**HKDC1 Hexokinase domain containing 1 in Chlorocebus sabaeus**

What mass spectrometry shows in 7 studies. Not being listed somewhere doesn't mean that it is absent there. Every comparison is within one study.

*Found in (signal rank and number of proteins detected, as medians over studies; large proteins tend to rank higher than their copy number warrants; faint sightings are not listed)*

  Vero E6 cells [rank 160 of 5100 (2 studies, 80 to 240)]
  Vero E6 cells (Chlorocebus sabaeus with Severe acute respiratory syndrome coronavirus 2) [rank 140 of 2900 (6 studies, 72 to 300)]
  COS-7 cells [rank 420 of 7900 (1 study)]